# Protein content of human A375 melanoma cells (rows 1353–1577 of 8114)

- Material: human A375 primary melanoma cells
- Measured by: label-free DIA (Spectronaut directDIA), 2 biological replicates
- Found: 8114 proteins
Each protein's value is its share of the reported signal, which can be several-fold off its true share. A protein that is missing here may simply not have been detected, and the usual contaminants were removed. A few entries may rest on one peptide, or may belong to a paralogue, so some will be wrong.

OR11A1 [Q9GZK7]: 130 ppm; SCP2 [P22307]: 130 ppm; COMT [P21964]: 130 ppm; PPIL1 [Q9Y3C6]: 130 ppm; TFAM [Q00059]: 130 ppm; FXR1 [P51114]: 130 ppm; USP7 [Q93009]: 130 ppm; GRWD1 [Q9BQ67]: 130 ppm; SEPTIN11 [Q9NVA2]: 130 ppm; LYAR [Q9NX58]: 130 ppm; PSMF1 [Q92530]: 130 ppm; MCM2 [P49736]: 130 ppm; UFM1 [P61960]: 130 ppm; PRAF2 [O60831]: 130 ppm.
PSMD5 [Q16401]: 130 ppm; C11orf68 [Q9H3H3]: 130 ppm; RBM17 [Q96I25]: 130 ppm; RAB21 [Q9UL25]: 130 ppm; GAA [P10253]: 130 ppm; NUP214 [P35658]: 130 ppm; BCAP31 [P51572]: 130 ppm; CALD1 [Q05682]: 130 ppm; CAPG [P40121]: 130 ppm; RAB6A [P20340]: 130 ppm; CD2BP2 [O95400]: 130 ppm; CIAO1 [O76071]: 130 ppm; FAF2 [Q96CS3]: 130 ppm; MAP2K1 [Q02750]: 130 ppm.
DENR [O43583]: 130 ppm; CTNNBL1 [Q8WYA6]: 130 ppm; ARPC2 [O15144]: 130 ppm; TOR1AIP1 [Q5JTV8]: 130 ppm; TSKS [Q9UJT2]: 130 ppm; RAB6B [Q9NRW1]: 130 ppm; SPIN1 [Q9Y657]: 130 ppm; UBTF [P17480]: 130 ppm; SEC23IP [Q9Y6Y8]: 130 ppm; FLNC [Q14315]: 130 ppm; COPS8 [Q99627]: 130 ppm; RER1 [O15258]: 130 ppm; LRRK1 [Q38SD2]: 130 ppm; AKR1C1 [Q04828]: 130 ppm.
CNOT1 [A5YKK6]: 130 ppm; CRYAA [P02489]: 130 ppm; LSM4 [Q9Y4Z0]: 130 ppm; UQCRH [P07919]: 130 ppm; MRPL38 [Q96DV4]: 130 ppm; GTF2F1 [P35269]: 130 ppm; VPS4B [O75351]: 130 ppm; RANGAP1 [P46060]: 130 ppm; NDUFA12 [Q9UI09]: 130 ppm; OGA [O60502]: 130 ppm; HMGB2 [P26583]: 130 ppm; PDE4D [Q08499]: 130 ppm; MCCC2 [Q9HCC0]: 130 ppm; DNAJA3 [Q96EY1]: 130 ppm.
LSM7 [Q9UK45]: 130 ppm; PUS1 [Q9Y606]: 130 ppm; CCDC38 [Q502W7]: 130 ppm; CBX5 [P45973]: 130 ppm; NCBP2 [P52298]: 130 ppm; MRPL17 [Q9NRX2]: 130 ppm; EMD [P50402]: 130 ppm; NOL9 [Q5SY16]: 130 ppm; DDX23 [Q9BUQ8]: 130 ppm; TMEM33 [P57088]: 120 ppm; UTP4 [Q969X6]: 120 ppm; DKC1 [O60832]: 120 ppm; AKR1B10 [O60218]: 120 ppm; RELA [Q04206]: 120 ppm.
NUDCD2 [Q8WVJ2]: 120 ppm; EIF4G2 [P78344]: 120 ppm; CEBPZ [Q03701]: 120 ppm; EHD4 [Q9H223]: 120 ppm; PDLIM4 [P50479]: 120 ppm; NUP133 [Q8WUM0]: 120 ppm; DIMT1 [Q9UNQ2]: 120 ppm; WDR82 [Q6UXN9]: 120 ppm; MRPS11 [P82912]: 120 ppm; ECPAS [Q5VYK3]: 120 ppm; BCAS2 [O75934]: 120 ppm; MCM6 [Q14566]: 120 ppm; AGK [Q53H12]: 120 ppm; TIMM10 [P62072]: 120 ppm.
PRPF38A [Q8NAV1]: 120 ppm; DNAJC11 [Q9NVH1]: 120 ppm; LAS1L [Q9Y4W2]: 120 ppm; PFDN1 [O60925]: 120 ppm; TBL3 [Q12788]: 120 ppm; LARP1 [Q6PKG0]: 120 ppm; CRYZ [Q08257]: 120 ppm; ALDH16A1 [Q8IZ83]: 120 ppm; CRYAB [P02511]: 120 ppm; HMGN1 [P05114]: 120 ppm; VPS29 [Q9UBQ0]: 120 ppm; MAK16 [Q9BXY0]: 120 ppm; PML [P29590]: 120 ppm; VPS13C [Q709C8]: 120 ppm.
NTMT1 [Q9BV86]: 120 ppm; NDUFB9 [Q9Y6M9]: 120 ppm; ATP6V1E1 [P36543]: 120 ppm; EDC4 [Q6P2E9]: 120 ppm; RTCA [O00442]: 120 ppm; NECAB2 [Q7Z6G3]: 120 ppm; RAD50 [Q92878]: 120 ppm; NSA2 [O95478]: 120 ppm; SNTB2 [Q13425]: 120 ppm; MRPS7 [Q9Y2R9]: 120 ppm; GMPPB [Q9Y5P6]: 120 ppm; DCTN1 [Q14203]: 120 ppm; POLR2K [P53803]: 120 ppm; PMVK [Q15126]: 120 ppm.
STIM1 [Q13586]: 120 ppm; FARP2 [O94887]: 120 ppm; ZYX [Q15942]: 120 ppm; VPS28 [Q9UK41]: 120 ppm; ANKRD17 [O75179]: 120 ppm; ITGAV [P06756]: 120 ppm; COPS4 [Q9BT78]: 120 ppm; MRPL49 [Q13405]: 120 ppm; DPYSL3 [Q14195]: 120 ppm; OSBP [P22059]: 120 ppm; PPP1R7 [Q15435]: 120 ppm; HP1BP3 [Q5SSJ5]: 120 ppm; SMAD3 [P84022]: 120 ppm; GLOD4 [Q9HC38]: 120 ppm.
DDX47 [Q9H0S4]: 120 ppm; RPA2 [P15927]: 120 ppm; PPP1R14B [Q96C90]: 120 ppm; ESYT2 [A0FGR8]: 120 ppm; GLB1 [P16278]: 120 ppm; NDUFB10 [O96000]: 120 ppm; ECI1 [P42126]: 120 ppm; P4HA1 [P13674]: 120 ppm; DTYMK [P23919]: 120 ppm; DDX43 [Q9NXZ2]: 120 ppm; SRSF5 [Q13243]: 120 ppm; BYSL [Q13895]: 120 ppm; MACROD1 [Q9BQ69]: 120 ppm; EXOSC7 [Q15024]: 120 ppm.
CKAP4 [Q07065]: 120 ppm; CYB5R3 [P00387]: 120 ppm; ACAT2 [Q9BWD1]: 120 ppm; CARHSP1 [Q9Y2V2]: 120 ppm; MOCS1 [Q9NZB8]: 120 ppm; AKAP12 [Q02952]: 120 ppm; MAPRE3 [Q9UPY8]: 120 ppm; PNP [P00491]: 120 ppm; ATXN10 [Q9UBB4]: 120 ppm; AP2S1 [P53680]: 120 ppm; RHOT2 [Q8IXI1]: 120 ppm; ARHGEF6 [Q15052]: 120 ppm; BABAM1 [Q9NWV8]: 120 ppm; PRKCD [Q05655]: 120 ppm.
GNL1 [P36915]: 120 ppm; NDUFA10 [O95299]: 120 ppm; MAP1S [Q66K74]: 120 ppm; KYNU [Q16719]: 120 ppm; CD55 [P08174]: 120 ppm; CRTAP [O75718]: 120 ppm; DNAJA1 [P31689]: 120 ppm; NDUFB3 [O43676]: 120 ppm; CRKL [P46109]: 120 ppm; ARGLU1 [Q9NWB6]: 120 ppm; DRAP1 [Q14919]: 120 ppm; MAP2K6 [P52564]: 120 ppm; HTT [P42858]: 120 ppm; ASNS [P08243]: 120 ppm.
HSPA14 [Q0VDF9]: 120 ppm; DAD1 [P61803]: 120 ppm; ANXA6 [P08133]: 120 ppm; SRRM1 [Q8IYB3]: 110 ppm; LZIC [Q8WZA0]: 110 ppm; ATXN2L [Q8WWM7]: 110 ppm; JMJD6 [Q6NYC1]: 110 ppm; RAB11FIP1 [Q6WKZ4]: 110 ppm; MRPL11 [Q9Y3B7]: 110 ppm; UTRN [P46939]: 110 ppm; PFDN5 [Q99471]: 110 ppm; IDH3G [P51553]: 110 ppm; PAPSS1 [O43252]: 110 ppm; CTPS2 [Q9NRF8]: 110 ppm.
RRP9 [O43818]: 110 ppm; YTHDF3 [Q7Z739]: 110 ppm; USP39 [Q53GS9]: 110 ppm; SARS2 [Q9NP81]: 110 ppm; S100A16 [Q96FQ6]: 110 ppm; SCO1 [O75880]: 110 ppm; SLC16A6 [O15403]: 110 ppm; LMCD1 [Q9NZU5]: 110 ppm; SART1 [O43290]: 110 ppm; COQ6 [Q9Y2Z9]: 110 ppm; SNW1 [Q13573]: 110 ppm; TARS2 [Q9BW92]: 110 ppm; RAB13 [P51153]: 110 ppm; POLR2F [P61218]: 110 ppm.
GPD1L [Q8N335]: 110 ppm; KPNA3 [O00505]: 110 ppm; CYFIP1 [Q7L576]: 110 ppm; LACTB2 [Q53H82]: 110 ppm; PDLIM7 [Q9NR12]: 110 ppm; SKIC2 [Q15477]: 110 ppm; MOGS [Q13724]: 110 ppm; DBN1 [Q16643]: 110 ppm; CDK6 [Q00534]: 110 ppm; UQCR10 [Q9UDW1]: 110 ppm; WBP11 [Q9Y2W2]: 110 ppm; UBR4 [Q5T4S7]: 110 ppm; SYPL1 [Q16563]: 110 ppm; NBAS [A2RRP1]: 110 ppm.
ITPRID1 [Q6ZRS4]: 110 ppm; TIGAR [Q9NQ88]: 110 ppm; RAB3GAP1 [Q15042]: 110 ppm; ADPRS [Q9NX46]: 110 ppm; ATP2B4 [P23634]: 110 ppm; HINT2 [Q9BX68]: 110 ppm; MAVS [Q7Z434]: 110 ppm; NNMT [P40261]: 110 ppm; EIF2D [P41214]: 110 ppm; SEC61A1 [P61619]: 110 ppm; KIF21B [O75037]: 110 ppm; PDHX [O00330]: 110 ppm; PLCH1 [Q4KWH8]: 110 ppm; HTRA2 [O43464]: 110 ppm.
ZNF326 [Q5BKZ1]: 110 ppm.